## Neurospora crassa myo-1 – Myosin-1 [Q7SDM3]

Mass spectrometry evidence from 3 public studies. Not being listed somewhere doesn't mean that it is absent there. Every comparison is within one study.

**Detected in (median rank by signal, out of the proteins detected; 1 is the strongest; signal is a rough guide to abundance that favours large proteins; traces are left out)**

mycelium  rank 410 of 3600 (1 study)
conidia  rank 660 of 3600 (1 study)
cultured cells  rank 700 of 3200 (2 studies, 600 to 810)